PIP1-10 Uncharacterized protein in Glycine max

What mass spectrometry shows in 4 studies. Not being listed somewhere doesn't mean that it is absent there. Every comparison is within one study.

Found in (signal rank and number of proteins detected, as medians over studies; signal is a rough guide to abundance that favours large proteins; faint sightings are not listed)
- root: rank 900 of 5500 (1 study)
- leaf (Glycine max with Tetranychus urticae): rank 360 of 840 (1 study)
- radicle: rank 800 of 3100 (1 study)
- tofu: rank 830 of 1300 (1 study)

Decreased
- 50 mM CaCl2 vs water, in radicles of germinating soybean seeds: 2.6-fold (n=3)
- flooding (2 days) vs non-flooded, in mutant line, in roots including hypocotyl of 4-day-old soybean seedlings, flooding-tolerant mutant line: 1.6-fold (n=3)